# Arabidopsis thaliana At5g21105 L-ascorbate oxidase

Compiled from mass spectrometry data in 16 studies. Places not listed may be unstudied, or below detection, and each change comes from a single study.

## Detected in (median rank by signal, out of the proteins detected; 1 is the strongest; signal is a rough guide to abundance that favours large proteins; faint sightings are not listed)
* shoot	#1700 of 6100 (2 studies, 980 to 2500)
* seedling	#2800 of 5700 (4 studies, 2700 to 3200)
* root	#3200 of 7100 (4 studies, 1400 to 3900)
* whole plant	#2700 of 4600 (5 studies, 1400 to 3100)
* seed	#5100 of 7800 (1 study)

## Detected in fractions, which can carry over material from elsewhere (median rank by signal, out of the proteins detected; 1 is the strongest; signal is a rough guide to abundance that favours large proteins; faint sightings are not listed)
* leaf, cell wall	#260 of 2300 (1 study)
* leaf apoplast, apoplastic fluid (Arabidopsis thaliana with Albugo candida)	#600 of 2000 (1 study)

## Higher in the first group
* proUBQ10::sfGFP-MfnG (OMY-producing) vs wild type — shoots of 14-day-old Arabidopsis thaliana seedlings grown on MS Gelzan plates — 2.1× (n=3)

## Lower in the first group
* 10 mM KNO3 vs 1 mM KNO3, in Col-0 wild type — roots of 11-day-old Arabidopsis thaliana seedlings — 2.4× (n=4)
* 10 mM KNO3 vs 1 mM KNO3, in nlp7 mutant — roots of 11-day-old Arabidopsis thaliana seedlings — 1.9× (n=4)
* 10 mM KNO3 vs 1 mM KNO3, in anac mutant — roots of 11-day-old Arabidopsis thaliana seedlings — 2.2× (n=3)
* nitrogen starvation vs control with nitrogen — Arabidopsis thaliana Col-0 plants — 1.6× (n=4)
* carbon starvation vs control with carbon, in atg8 nine-gene mutant — Arabidopsis thaliana plants — 1.5× (n=4)